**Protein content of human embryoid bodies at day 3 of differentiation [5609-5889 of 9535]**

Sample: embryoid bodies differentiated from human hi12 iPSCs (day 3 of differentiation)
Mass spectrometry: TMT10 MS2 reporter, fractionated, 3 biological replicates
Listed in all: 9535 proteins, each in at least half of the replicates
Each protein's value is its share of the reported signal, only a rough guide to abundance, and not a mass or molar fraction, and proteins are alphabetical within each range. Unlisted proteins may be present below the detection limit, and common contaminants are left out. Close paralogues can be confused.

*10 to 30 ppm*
ABI2
ABRACL
AEBP2
AHDC1
AKR1C3
AKT1
ALG9
ALKBH2
ANKIB1
ANKRD26
ANKRD40
AP4E1
ARHGAP10
ARMH3
ARNT
ATF2
ATG101
ATG13
ATG14
ATOX1
ATP13A3
AXL
BACH1
BAG1
BRD9
BRMS1
BRWD3
BSDC1
C5orf22
CA14
CADM4
CADPS2
CALCOCO1
CCDC18
CCND1
CDCA7
CDK4
CDO1
CDR2L
CEP78
CEP95
CETN3
CHPF2
CLCN3
CLCN7
CLEC16A
CMC2
CNOT6L
CNOT8
CNTLN
COL4A2
COMMD6
COMMD7
COQ3
COX18
COX20
CPZ
CTTNBP2
CXCL12
CYB5R4
CYBC1
D2HGDH
DAD1
DBF4
DDHD1
DERL1
DIPK1A
DMXL2
DNAJC15
DNAJC25
DNPH1
DSE
DTX3L
DUSP11
EDEM3
EFR3A
EGFR
EHD3
EIF1AD
EPC1
ERCC4
ETV6
FAM111A
FAM161A
FAM210A
FAM241B
FAM83B
FANCA
FIRRM
FKBP14
FSAF1
GAB2
GALC
GALNT12
GDAP1L1
GGT1/GGT3P/GGT2P
GLCCI1
GLI2
GLRX
GNA12
GNB1L
GNB4
GPALPP1
GSK3A
GTPBP8
H6PD
HEMK2
HPCAL1/HPCA
HSF1
IBA57
ID1
IFNGR1
IFT122
IFT52
ING3
INO80C
INPP5K
IQSEC2
ITPRIP
JADE3
JAG1
JAK1
JMJD6
JUND
KANSL2
KBTBD2
KIF13A
KIF18B
KLHL4
KRAS
LNPK
LRRC1
LZTS1
MAGI3
MAMDC2
MAOA
MAP1LC3B/MAP1LC3B2
MAP2K3
MAPK8IP3
MAPKAPK5
MED28
MED31
MFAP2
MKKS
MLLT10
MOB3A
MRPL18
MRPL21
MRPL30
MRPL33
MSRA
MYO19
NANOG
NET1
NHEJ1
NHERF2
NIPSNAP3A
NMT2
NR2C1
NRF1
NRK
NRM
NRXN1
NSMAF
PAAT
PARVB
PBX2
PCGF6
PDK2
PDXP
PEF1
PEX11B
PIK3R1
PKMYT1
PLA2G15
PLCB4
PLCG2
PLEKHA1
PLEKHG2
POC1A
POGK
POLR2M
PRKAB2
PRSS8
PSMB8
PTDSS1
PURA
R3HCC1L
RAB15
RAB21
RAB4B
RAP2C
RBBP8
RBMXL1
RHOC
RIMS4
RING1
RNF169
RPAIN
RPP40
RPS6KB2
RRN3
RSL24D1
RSPRY1
RWDD4
SAV1
SDC1
SDC4
SEC22A
SELENOF
SELENOK
SENP2
SGTB
SH3BP5L
SIL1
SLBP
SLC16A3
SLC25A25
SLC33A1
SLC35A4
SLC35F6
SLFN13
SLFN5
SMAD3
SNIP1
SP4
SPICE1
SPP1
SVBP
SYVN1
TACC1
TADA1
TAF10
TAF12
TAF6L
TAOK3
TBL1X/TBL1Y
TDG
TECPR2
TGFBR1
TGFBRAP1
TIGAR
TMEM63A
TNFRSF8
TRIM11
TRIM3
TSC22D1
TTLL4
TTYH3
TUBGCP5
TXNRD2
UBE2A
UBE2G2
UBN1
URGCP
VAMP7
VAMP8
VMP1
VPS72
VRK3
WASF1
WDFY2
WDR24
WDR83
WDR83OS
WWP1
YRDC
ZBTB3
ZFPL1
ZNF22
ZNF239
ZNF280D
ZNF286A
ZNF3
ZNF397
ZNF618
ZNF667
ZNF740
ZUP1
ZWINT
ZYG11B